**THRAP3 (Thyroid hormone receptor associated protein 3) in Oryctolagus cuniculus**

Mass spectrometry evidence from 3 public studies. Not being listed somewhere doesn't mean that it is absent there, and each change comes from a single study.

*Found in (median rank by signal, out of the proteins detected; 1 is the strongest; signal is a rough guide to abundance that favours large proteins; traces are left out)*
heart left ventricle [rank 760 of 4300 (1 study)]
liver (Oryctolagus cuniculus with Rabbit haemorrhagic disease virus) [rank 830 of 1200 (1 study)]

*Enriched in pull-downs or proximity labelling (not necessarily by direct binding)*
Atp5 presequence-DHFR pull-down vs DHFR alone [anti-DHFR immunoprecipitates from rabbit reticulocyte lysate containing in vitro synthesized DHFR]: quantified only in Atp5-DHFR (n=3)